Title: SLC25A25 (Solute carrier family 25 member 25), Sus scrofa [A0A287BMS9]

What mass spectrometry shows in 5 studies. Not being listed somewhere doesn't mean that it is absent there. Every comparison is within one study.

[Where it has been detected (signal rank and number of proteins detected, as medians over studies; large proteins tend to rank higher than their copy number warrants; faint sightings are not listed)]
• caudate nucleus; #1100 of 5100 (1 study)
• pancreatic ductal organoids; #1900 of 8300 (1 study)
• cerebral cortex; #1600 of 4600 (1 study)
• anterior pituitary cells; #2200 of 6400 (1 study)
• pituitary gland; #2700 of 6400 (1 study)
• left atrium; #3300 of 5200 (1 study)
• right atrium; #3400 of 5200 (1 study)